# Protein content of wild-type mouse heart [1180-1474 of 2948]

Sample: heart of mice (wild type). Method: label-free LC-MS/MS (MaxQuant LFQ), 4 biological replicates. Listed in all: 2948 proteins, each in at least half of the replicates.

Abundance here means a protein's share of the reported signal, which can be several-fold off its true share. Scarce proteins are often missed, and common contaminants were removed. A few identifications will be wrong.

1180. Matr3 Matrin-3 [Q8K310] | 26 ppm
1181. Acad10 Acyl-CoA dehydrogenase family member 10 [Q8K370] | 26 ppm, found in 3 of 4
1182. Gda Guanine deaminase [Q9R111] | 26 ppm
1183. Blmh Bleomycin hydrolase [Q8R016] | 26 ppm
1184. Mtx1 Metaxin-1 [P47802] | 26 ppm
1185. Iscu Iron-sulfur cluster assembly enzyme ISCU [Q9D7P6] | 26 ppm
1186. Asph Aspartyl/asparaginyl beta-hydroxylase [Q8BSY0] | 26 ppm
1187. Prkaa2 5'-AMP-activated protein kinase catalytic subunit alpha-2 [Q8BRK8] | 26 ppm
1188. Usp9x Ubiquitin carboxyl-terminal hydrolase 9X [P70398] | 26 ppm
1189. Pdcd5 Programmed cell death protein 5 [P56812] | 26 ppm
1190. Eif4b Eukaryotic translation initiation factor 4B [Q8BGD9] | 26 ppm
1191. Abhd10 Palmitoyl-protein thioesterase ABHD10, mitochondrial [Q6PE15] | 26 ppm
1192. Sec22b Vesicle-trafficking protein SEC22b [O08547] | 26 ppm
1193. Pam16 Mitochondrial import inner membrane translocase subunit TIM16 [Q9CQV1] | 25 ppm
1194. Hp1bp3 Heterochromatin protein 1-binding protein 3 [Q3TEA8] | 25 ppm
1195. Hrg Histidine-rich glycoprotein [Q9ESB3] | 25 ppm
1196. Acox1 Peroxisomal acyl-coenzyme A oxidase 1 [Q9R0H0] | 25 ppm
1197. Cops3 COP9 signalosome complex subunit 3 [O88543] | 25 ppm
1198. Neb Nebulin [E9Q1W3] | 25 ppm
1199. Cstb Cystatin-B [Q62426] | 25 ppm
1200. Cdc37 Hsp90 co-chaperone Cdc37 [Q61081] | 25 ppm
1201. Gbp9 Guanylate-binding protein 9 [Q8BTS3] | 25 ppm
1202. Ptbp1 Polypyrimidine tract-binding protein 1 [P17225] | 25 ppm
1203. Apoe Apolipoprotein E [P08226] | 25 ppm
1204. Romo1 Reactive oxygen species modulator 1 [P60603] | 25 ppm
1205. Cbr2 Carbonyl reductase [NADPH] 2 [P08074] | 25 ppm
1206. Rtn3 Reticulon-3 [Q9ES97] | 25 ppm
1207. Rps29 Small ribosomal subunit protein uS14 [P62274] | 25 ppm
1208. Itpa Inosine triphosphate pyrophosphatase [Q9D892] | 25 ppm
1209. Eif3l Eukaryotic translation initiation factor 3 subunit L [Q8QZY1] | 25 ppm
1210. Hdgf Hepatoma-derived growth factor [P51859] | 25 ppm
1211. Skp1 S-phase kinase-associated protein 1 [Q9WTX5] | 25 ppm
1212. Rpn2 Dolichyl-diphosphooligosaccharide--protein glycosyltransferase subunit 2 [Q9DBG6] | 25 ppm
1213. RTRAF RNA transcription, translation and transport factor protein [Q9CQE8] | 25 ppm
1214. Hars1 Histidine--tRNA ligase, cytoplasmic [Q61035] | 25 ppm
1215. Mapk3 Mitogen-activated protein kinase 3 [Q63844] | 24 ppm
1216. Aldh1b1 Aldehyde dehydrogenase X, mitochondrial [Q9CZS1] | 24 ppm
1217. Dhrs7c Dehydrogenase/reductase SDR family member 7C [Q8CHS7] | 24 ppm
1218. Nol3 Nucleolar protein 3 [Q9D1X0] | 24 ppm
1219. Gimap4 GTPase IMAP family member 4 [Q99JY3] | 24 ppm
1220. Tomm20 Mitochondrial import receptor subunit TOM20 homolog [Q9DCC8] | 24 ppm
1221. Flot1 Flotillin-1 [O08917] | 24 ppm
1222. Tardbp TAR DNA-binding protein 43 [Q921F2] | 24 ppm
1223. Rps21 Small ribosomal subunit protein eS21 [Q9CQR2] | 24 ppm
1224. Fdx1 Adrenodoxin, mitochondrial [P46656] | 24 ppm
1225. Rps24 Small ribosomal subunit protein eS24 [P62849] | 24 ppm
1226. Hspa4l Heat shock 70 kDa protein 4L [P48722] | 24 ppm
1227. Rpl36 Large ribosomal subunit protein eL36 [P47964] | 24 ppm
1228. Bcam Basal cell adhesion molecule [Q9R069] | 23 ppm
1229. Tfg TFG protein [Q9Z1A1] | 23 ppm
1230. Erp44 Endoplasmic reticulum resident protein 44 [Q9D1Q6] | 23 ppm
1231. Ighv1-31 Ig heavy chain V region AC38 205.12 [P06330] | 23 ppm
1232. Sri Sorcin [Q6P069] | 23 ppm
1233. Tigar Fructose-2,6-bisphosphatase TIGAR [Q8BZA9] | 23 ppm
1234. Gpt Alanine aminotransferase 1 [Q8QZR5] | 23 ppm
1235. Nono Non-POU domain-containing octamer-binding protein [Q99K48] | 23 ppm
1236. Trim54 Tripartite motif-containing protein 54 [Q9ERP3] | 23 ppm
1237. Mcur1 Mitochondrial calcium uniporter regulator 1 [Q9CXD6] | 23 ppm
1238. Snd1 Staphylococcal nuclease domain-containing protein 1 [Q78PY7] | 23 ppm
1239. Xpnpep1 Xaa-Pro aminopeptidase 1 [Q6P1B1] | 23 ppm
1240. Lclat1 Lysocardiolipin acyltransferase 1 [Q3UN02] | 23 ppm
1241. Nt5c2 Cytosolic purine 5'-nucleotidase [Q3V1L4] | 23 ppm
1242. Atpaf1 ATP synthase mitochondrial F1 complex assembly factor 1 [Q811I0] | 23 ppm
1243. Ddost Dolichyl-diphosphooligosaccharide--protein glycosyltransferase 48 kDa subunit [O54734] | 23 ppm
1244. Nars1 Asparagine--tRNA ligase, cytoplasmic [Q8BP47] | 23 ppm
1245. Kpna4 Importin subunit alpha-3 [O35343] | 23 ppm
1246. Snx3 Sorting nexin-3 [O70492] | 23 ppm
1247. Sh3glb1 Endophilin-B1 [Q9JK48] | 23 ppm
1248. Uggt1 UDP-glucose:glycoprotein glucosyltransferase 1 [Q6P5E4] | 23 ppm
1249. Cast Calpastatin [P51125] | 23 ppm
1250. Ube2d2 Ubiquitin-conjugating enzyme E2 D2 [P62838] | 23 ppm
1251. Ephx1 Epoxide hydrolase 1 [Q9D379] | 23 ppm
1252. Eml1 Echinoderm microtubule-associated protein-like 1 [Q05BC3] | 22 ppm
1253. Tars1 Threonine--tRNA ligase 1, cytoplasmic [Q9D0R2] | 22 ppm
1254. Stom Stomatin [P54116] | 22 ppm
1255. Gpc1 Glypican-1 [Q9QZF2] | 22 ppm
1256. Cyb5r1 NADH-cytochrome b5 reductase 1 [Q9DB73] | 22 ppm
1257. Hprt1 Hypoxanthine-guanine phosphoribosyltransferase [P00493] | 22 ppm
1258. Ahsa1 Activator of 90 kDa heat shock protein ATPase homolog 1 [Q8BK64] | 22 ppm
1259. Orm1 Alpha-1-acid glycoprotein 1 [Q60590] | 22 ppm
1260. Hyou1 Hypoxia up-regulated protein 1 [Q9JKR6] | 22 ppm, found in 3 of 4
1261. C4b Complement C4-B [P01029] | 22 ppm
1262. Hint3 Adenosine 5'-monophosphoramidase HINT3 [Q9CPS6] | 22 ppm
1263. Uso1 General vesicular transport factor p115 [Q9Z1Z0] | 22 ppm
1264. Ppp3ca Protein phosphatase 3 catalytic subunit alpha [P63328] | 22 ppm
1265. F2 Prothrombin [P19221] | 22 ppm
1266. Ank1 Ankyrin-1 [Q02357] | 22 ppm
1267. Itih2 Inter-alpha-trypsin inhibitor heavy chain H2 [Q61703] | 22 ppm
1268. Ppm1b Protein phosphatase 1B [P36993] | 22 ppm
1269. Cav2 Caveolin-2 [Q9WVC3] | 22 ppm
1270. Arl8b ADP-ribosylation factor-like protein 8B [Q9CQW2] | 21 ppm
1271. Kpna3 Importin subunit alpha-4 [O35344] | 21 ppm
1272. Esyt2 Extended synaptotagmin-2 [Q3TZZ7] | 21 ppm
1273. Dync1i2 Cytoplasmic dynein 1 intermediate chain 2 [O88487] | 21 ppm
1274. Pdk4 [Pyruvate dehydrogenase (acetyl-transferring)] kinase isozyme 4, mitochondrial [O70571] | 21 ppm
1275. Gnb1 Guanine nucleotide-binding protein G(I)/G(S)/G(T) subunit beta-1 [P62874] | 21 ppm
1276. Aprt Adenine phosphoribosyltransferase [P08030] | 21 ppm
1277. Lhpp Phospholysine phosphohistidine inorganic pyrophosphate phosphatase [Q9D7I5] | 21 ppm
1278. Rpl37a Large ribosomal subunit protein eL43 [P61514] | 21 ppm
1279. Lmo7 LIM domain only 7 [E9PYI7] | 21 ppm
1280. Ighg2b Immunoglobulin heavy constant gamma 2B [A0A075B5P3] | 21 ppm
1281. Timm23 Mitochondrial import inner membrane translocase subunit Tim23 [Q9WTQ8] | 21 ppm
1282. Mcts1 Malignant T-cell-amplified sequence 1 [Q9DB27] | 21 ppm
1283. Palld Palladin [Q9ET54] | 21 ppm
1284. Lman1 Protein ERGIC-53 [Q9D0F3] | 21 ppm
1285. Rbbp7 Histone-binding protein RBBP7 [Q60973] | 21 ppm
1286. Mrps27 Small ribosomal subunit protein mS27 [Q8BK72] | 21 ppm
1287. Gmps GMP synthase [glutamine-hydrolyzing] [Q3THK7] | 21 ppm
1288. Rab18 Ras-related protein Rab-18 [P35293] | 21 ppm
1289. Dnm2 Dynamin-2 [P39054] | 20 ppm
1290. Sars1 Serine--tRNA ligase, cytoplasmic [P26638] | 20 ppm
1291. Elavl1 ELAV-like protein 1 [P70372] | 20 ppm
1292. Eif3d Eukaryotic translation initiation factor 3 subunit D [O70194] | 20 ppm
1293. Tmem256 Transmembrane protein 256 [Q5F285] | 20 ppm
1294. Ssbp1 Single-stranded DNA-binding protein, mitochondrial [Q9CYR0] | 20 ppm
1295. Ipo7 Importin-7 [Q9EPL8] | 20 ppm
1296. Huwe1 E3 ubiquitin-protein ligase HUWE1 [Q7TMY8] | 20 ppm
1297. Pafah1b2 Platelet-activating factor acetylhydrolase IB subunit alpha2 [Q61206] | 20 ppm
1298. Nadk2 NAD kinase 2, mitochondrial [Q8C5H8] | 20 ppm
1299. Oxsm 3-oxoacyl-[acyl-carrier-protein] synthase, mitochondrial [Q9D404] | 20 ppm
1300. Tecrl Trans-2,3-enoyl-CoA reductase-like [Q8BFZ1] | 20 ppm
1301. Mapk1 Mitogen-activated protein kinase 1 [P63085] | 20 ppm
1302. Rpl13a Large ribosomal subunit protein uL13 [P19253] | 20 ppm
1303. Mat2a S-adenosylmethionine synthase isoform type-2 [Q3THS6] | 20 ppm
1304. Tars2 Threonine--tRNA ligase, mitochondrial [Q3UQ84] | 20 ppm
1305. Itih3 Inter-alpha-trypsin inhibitor heavy chain H3 [Q61704] | 20 ppm
1306. Hdlbp Vigilin [Q8VDJ3] | 20 ppm
1307. Acyp1 Acylphosphatase-1 [P56376] | 20 ppm
1308. Dnaja3 DnaJ homolog subfamily A member 3, mitochondrial [Q99M87] | 20 ppm
1309. Sacm1l Phosphatidylinositol-3-phosphatase SAC1 [Q9EP69] | 20 ppm
1310. Rnls Renalase [A7RDN6] | 20 ppm
1311. Scrn2 Secernin-2 [Q8VCA8] | 20 ppm
1312. Rala Ras-related protein Ral-A [P63321] | 20 ppm
1313. Parvb Beta-parvin [Q9ES46] | 20 ppm
1314. Grsf1 G-rich sequence factor 1 [Q8C5Q4] | 20 ppm
1315. Dmac2l ATP synthase subunit s, mitochondrial [Q9CRA7] | 20 ppm
1316. S100a11 Protein S100-A11 [P50543] | 19 ppm
1317. Myl12b Myosin regulatory light chain 12B [Q3THE2] | 19 ppm
1318. Copa Coatomer subunit alpha [Q8CIE6] | 19 ppm
1319. Metap2 Methionine aminopeptidase 2 [O08663] | 19 ppm
1320. Cygb Cytoglobin [Q9CX80] | 19 ppm
1321. Htra2 Serine protease HTRA2, mitochondrial [Q9JIY5] | 19 ppm
1322. Eif3i Eukaryotic translation initiation factor 3 subunit I [Q9QZD9] | 19 ppm
1323. Cops7a COP9 signalosome complex subunit 7a [Q9CZ04] | 19 ppm
1324. Limch1 LIM and calponin homology domains-containing protein 1 [Q3UH68] | 19 ppm
1325. Echdc1 Ethylmalonyl-CoA decarboxylase [Q9D9V3] | 19 ppm
1326. Aimp2 Aminoacyl tRNA synthase complex-interacting multifunctional protein 2 [Q8R010] | 19 ppm
1327. Cpped1 Serine/threonine-protein phosphatase CPPED1 [Q8BFS6] | 19 ppm
1328. Dpysl3 Dihydropyrimidinase-like 3 [E9PWE8] | 19 ppm
1329. B2m Beta-2-microglobulin [P01887] | 19 ppm
1330. Pdxk Pyridoxal kinase [Q8K183] | 19 ppm
1331. Mrpl23 Large ribosomal subunit protein uL23m [O35972] | 19 ppm
1332. Ap2b1 AP-2 complex subunit beta [Q9DBG3] | 19 ppm
1333. Actr1b Beta-centractin [Q8R5C5] | 19 ppm
1334. Msrb3 Methionine-R-sulfoxide reductase B3, mitochondrial [Q8BU85] | 19 ppm
1335. Cuta Protein CutA [Q9CQ89] | 19 ppm
1336. Atp6v1b2 V-type proton ATPase subunit B, brain isoform [P62814] | 19 ppm
1337. Csnk2a1 Casein kinase II subunit alpha [Q60737] | 19 ppm
1338. Ube2v1 Ubiquitin-conjugating enzyme E2 variant 1 [Q9CZY3] | 19 ppm
1339. Iqgap1 Ras GTPase-activating-like protein IQGAP1 [Q9JKF1] | 18 ppm
1340. Adprh ADP-ribosylhydrolase ARH1 [P54923] | 18 ppm
1341. Bgn Biglycan [P28653] | 18 ppm
1342. Twf2 Twinfilin-2 [Q9Z0P5] | 18 ppm
1343. Phka1 Phosphorylase b kinase regulatory subunit alpha, skeletal muscle isoform [P18826] | 18 ppm
1344. Fetub Fetuin-B [Q9QXC1] | 18 ppm
1345. Rnpep Aminopeptidase B [Q8VCT3] | 18 ppm
1346. Pakap PALM2-AKAP2 fusion protein [O54931] | 18 ppm
1347. Fyco1 FYVE and coiled-coil domain-containing protein 1 [Q8VDC1] | 18 ppm
1348. Lypla2 Acyl-protein thioesterase 2 [Q9WTL7] | 18 ppm
1349. Cyb5b Cytochrome b5 type B [Q9CQX2] | 18 ppm
1350. Stk39 STE20/SPS1-related proline-alanine-rich protein kinase [Q9Z1W9] | 18 ppm
1351. Dazap1 DAZ-associated protein 1 [Q9JII5] | 18 ppm
1352. Snx2 Sorting nexin-2 [Q9CWK8] | 18 ppm
1353. Ptrh2 Peptidyl-tRNA hydrolase 2, mitochondrial [Q8R2Y8] | 18 ppm
1354. Coa7 Cytochrome c oxidase assembly factor 7 [Q921H9] | 18 ppm
1355. Fscn1 Fascin [Q61553] | 18 ppm
1356. Bag6 Large proline-rich protein BAG6 [Q9Z1R2] | 18 ppm
1357. Ube2k Ubiquitin-conjugating enzyme E2 K [P61087] | 18 ppm
1358. Lrpap1 Alpha-2-macroglobulin receptor-associated protein [P55302] | 18 ppm
1359. Eif4h Eukaryotic translation initiation factor 4H [Q9WUK2] | 18 ppm
1360. Mapt Microtubule-associated protein tau [P10637] | 18 ppm
1361. Nudt8 Mitochondrial coenzyme A diphosphatase NUDT8 [Q9CR24] | 18 ppm
1362. Ccdc141 Coiled-coil domain-containing protein 141 [E9Q8Q6] | 17 ppm
1363. Chmp4b Charged multivesicular body protein 4b [Q9D8B3] | 17 ppm
1364. Arpc1a Actin-related protein 2/3 complex subunit 1A [Q9R0Q6] | 17 ppm
1365. Nploc4 Nuclear protein localization protein 4 homolog [P60670] | 17 ppm
1366. Mfap4 Microfibril-associated glycoprotein 4 [Q9D1H9] | 17 ppm
1367. Dcps m7GpppX diphosphatase [Q9DAR7] | 17 ppm
1368. Fau Ubiquitin-like FUBI-ribosomal protein eS30 fusion protein [P62862] | 17 ppm
1369. Rpl34 Large ribosomal subunit protein eL34 [Q9D1R9] | 17 ppm
1370. Podxl Podocalyxin [Q9R0M4] | 17 ppm
1371. Dcun1d2 DCN1-like protein 2 [Q8BZJ7] | 17 ppm
1372. Mrpl28 Large ribosomal subunit protein bL28m [Q9D1B9] | 17 ppm
1373. Lzic Protein LZIC [Q8K3C3] | 17 ppm
1374. Slc12a7 Solute carrier family 12 member 7 [Q9WVL3] | 17 ppm
1375. Copb2 Coatomer subunit beta' [O55029] | 17 ppm
1376. Synpo Synaptopodin [Q8CC35] | 17 ppm
1377. Acsm5 Acyl-coenzyme A synthetase ACSM5, mitochondrial [Q8BGA8] | 17 ppm
1378. QNG1 Queuosine 5'-phosphate N-glycosylase/hydrolase [G3X8U3] | 17 ppm
1379. Myzap Myocardial zonula adherens protein [Q3UIJ9] | 17 ppm
1380. Ighg3 Ig gamma-3 chain C region [P03987] | 17 ppm
1381. Pa2g4 Proliferation-associated protein 2G4 [P50580] | 17 ppm
1382. Nudc Nuclear migration protein nudC [O35685] | 17 ppm
1383. Eif3m Eukaryotic translation initiation factor 3 subunit M [Q99JX4] | 17 ppm
1384. Acad11 Acyl-CoA dehydrogenase family member 11 [Q80XL6] | 17 ppm
1385. Rpl3 Large ribosomal subunit protein uL3 [P27659] | 17 ppm
1386. Golgb1 Golgin B1 [E9QAH1] | 17 ppm
1387. Cpt1a Carnitine O-palmitoyltransferase 1, liver isoform [P97742] | 17 ppm
1388. Gna11 Guanine nucleotide-binding protein subunit alpha-11 [P21278] | 17 ppm
1389. Ubxn1 UBX domain-containing protein 1 [Q922Y1] | 17 ppm
1390. Pfkp ATP-dependent 6-phosphofructokinase, platelet type [Q9WUA3] | 17 ppm
1391. Atpaf2 ATP synthase mitochondrial F1 complex assembly factor 2 [Q91YY4] | 17 ppm
1392. Mmab Corrinoid adenosyltransferase MMAB [Q9D273] | 17 ppm
1393. Mrpl3 Large ribosomal subunit protein uL3m [Q99N95] | 17 ppm
1394. Caprin1 Caprin-1 [Q60865] | 17 ppm
1395. Trdn Triadin [E9Q9K5] | 17 ppm
1396. Tmem14c Transmembrane protein 14C [Q9CQN6] | 16 ppm
1397. Adck1 AarF domain-containing protein kinase 1 [Q9D0L4] | 16 ppm
1398. Nae1 NEDD8-activating enzyme E1 regulatory subunit [Q8VBW6] | 16 ppm
1399. Fus RNA-binding protein FUS [P56959] | 16 ppm
1400. Abce1 ATP-binding cassette sub-family E member 1 [P61222] | 16 ppm
1401. Spag9 C-Jun-amino-terminal kinase-interacting protein 4 [Q58A65] | 16 ppm
1402. Manf Mesencephalic astrocyte-derived neurotrophic factor [Q9CXI5] | 16 ppm
1403. Sec23a Protein transport protein Sec23A [Q01405] | 16 ppm
1404. Nsun2 RNA cytosine C(5)-methyltransferase NSUN2 [Q1HFZ0] | 16 ppm
1405. Mrps22 Small ribosomal subunit protein mS22 [Q9CXW2] | 16 ppm
1406. Eif3h Eukaryotic translation initiation factor 3 subunit H [Q91WK2] | 16 ppm
1407. Prelp Prolargin [Q9JK53] | 16 ppm
1408. Ctsa Lysosomal protective protein [P16675] | 16 ppm
1409. Flad1 FAD synthase [Q8R123] | 16 ppm
1410. Rbbp9 Serine hydrolase RBBP9 [O88851] | 16 ppm
1411. Ezr Ezrin [P26040] | 16 ppm
1412. Anp32b Acidic leucine-rich nuclear phosphoprotein 32 family member B [Q9EST5] | 16 ppm
1413. Mylk Myosin light chain kinase, smooth muscle [Q6PDN3] | 16 ppm
1414. Gfer FAD-linked sulfhydryl oxidase ALR [P56213] | 16 ppm
1415. Tha1 L-threonine aldolase [Q6XPS7] | 16 ppm
1416. Psmd5 26S proteasome non-ATPase regulatory subunit 5 [Q8BJY1] | 16 ppm
1417. Nenf Neudesin [Q9CQ45] | 16 ppm, found in 3 of 4
1418. Btf3 Transcription factor BTF3 [Q64152] | 16 ppm
1419. Dynlrb1 Dynein light chain roadblock-type 1 [P62627] | 16 ppm
1420. Nppa Natriuretic peptides A [P05125] | 16 ppm
1421. Efhd2 EF-hand domain-containing protein D2 [Q9D8Y0] | 16 ppm
1422. Cars2 Probable cysteine--tRNA ligase, mitochondrial [Q8BYM8] | 16 ppm
1423. Diablo Diablo IAP-binding mitochondrial protein [Q9JIQ3] | 16 ppm
1424. Arcn1 Coatomer subunit delta [Q5XJY5] | 16 ppm
1425. Myl6b Myosin light chain 6B [Q8CI43] | 16 ppm
1426. Nsf Vesicle-fusing ATPase [P46460] | 16 ppm
1427. Armc1 Armadillo repeat-containing protein 1 [Q9D7A8] | 16 ppm
1428. Copb1 Coatomer subunit beta [Q9JIF7] | 16 ppm
1429. Coa3 Cytochrome c oxidase assembly factor 3 homolog, mitochondrial [Q9D2R6] | 16 ppm
1430. Gcsh Glycine cleavage system H protein, mitochondrial [Q91WK5] | 16 ppm
1431. Rab5c Ras-related protein Rab-5C [P35278] | 15 ppm
1432. Hdhd3 Haloacid dehalogenase-like hydrolase domain-containing protein 3 [Q9CYW4] | 15 ppm
1433. Ces1b Carboxylic ester hydrolase [D3Z5G7] | 15 ppm
1434. Hydin Hydrocephalus-inducing protein [Q80W93] | 15 ppm, found in 3 of 4
1435. Sirt3 NAD-dependent protein deacetylase sirtuin-3 [Q8R104] | 15 ppm
1436. Katnal2/Afg2a Katanin p60 ATPase-containing subunit A-like 2 [Q9D3R6] | 15 ppm
1437. Ubqln1 Ubiquilin-1 [Q8R317] | 15 ppm
1438. Fmo1 Flavin-containing monooxygenase 1 [P50285] | 15 ppm
1439. Nap1l1 Nucleosome assembly protein 1-like 1 [P28656] | 15 ppm
1440. Pfdn2 Prefoldin subunit 2 [O70591] | 15 ppm
1441. Sun2 SUN domain-containing protein 2 [Q8BJS4] | 15 ppm
1442. Lama5 Laminin subunit alpha-5 [Q61001] | 15 ppm
1443. Ppp2r5a Serine/threonine-protein phosphatase 2A 56 kDa regulatory subunit alpha isoform [Q6PD03] | 15 ppm
1444. Mipep Mitochondrial intermediate peptidase [A6H611] | 15 ppm
1445. Stat3 Signal transducer and activator of transcription 3 [P42227] | 15 ppm
1446. Pmm2 Phosphomannomutase 2 [Q9Z2M7] | 15 ppm
1447. Stat5b Signal transducer and activator of transcription 5B [P42232] | 15 ppm
1448. Erap1 Endoplasmic reticulum aminopeptidase 1 [Q9EQH2] | 15 ppm
1449. Upf1 Regulator of nonsense transcripts 1 [Q9EPU0] | 15 ppm
1450. Bag2 BAG family molecular chaperone regulator 2 [Q91YN9] | 15 ppm
1451. Lamtor3 Ragulator complex protein LAMTOR3 [O88653] | 15 ppm
1452. Rbm3 RNA-binding protein 3 [O89086] | 15 ppm
1453. Poldip2 Polymerase delta-interacting protein 2 [Q91VA6] | 15 ppm
1454. Por NADPH--cytochrome P450 reductase [P37040] | 15 ppm
1455. Sugt1 Protein SGT1 homolog [Q9CX34] | 15 ppm
1456. Myo18a Unconventional myosin-XVIIIa [E9QA74] | 15 ppm
1457. Mavs Mitochondrial antiviral-signaling protein [Q8VCF0] | 15 ppm
1458. Arhgdib Rho GDP-dissociation inhibitor 2 [Q61599] | 15 ppm
1459. Mtfr1l Mitochondrial fission regulator 1-like [Q9CWE0] | 15 ppm
1460. Npepl1 Probable aminopeptidase NPEPL1 [Q6NSR8] | 15 ppm
1461. Celf1 CUGBP Elav-like family member 1 [P28659] | 15 ppm
1462. Lamp1 Lysosome-associated membrane glycoprotein 1 [P11438] | 15 ppm
1463. Vbp1 Prefoldin subunit 3 [P61759] | 15 ppm
1464. Uba3 NEDD8-activating enzyme E1 catalytic subunit [Q8C878] | 15 ppm, found in 3 of 4
1465. Rock2 Rho-associated protein kinase 2 [P70336] | 15 ppm
1466. Ppm1a Protein phosphatase 1A [P49443] | 15 ppm
1467. Ptpa Serine/threonine-protein phosphatase 2A activator [P58389] | 15 ppm
1468. Ppp3r1 Calcineurin subunit B type 1 [Q63810] | 15 ppm
1469. Ddah2 Putative hydrolase DDAH2 [Q99LD8] | 15 ppm
1470. Cav3 Caveolin-3 [P51637] | 15 ppm, found in 3 of 4
1471. Fmo2 Dimethylaniline monooxygenase [N-oxide-forming] 2 [Q8K2I3] | 15 ppm
1472. Aldh9a1 4-trimethylaminobutyraldehyde dehydrogenase [Q9JLJ2] | 15 ppm
1473. Cops8 COP9 signalosome complex subunit 8 [Q8VBV7] | 15 ppm
1474. Mrpl39 Large ribosomal subunit protein mL39 [Q9JKF7] | 15 ppm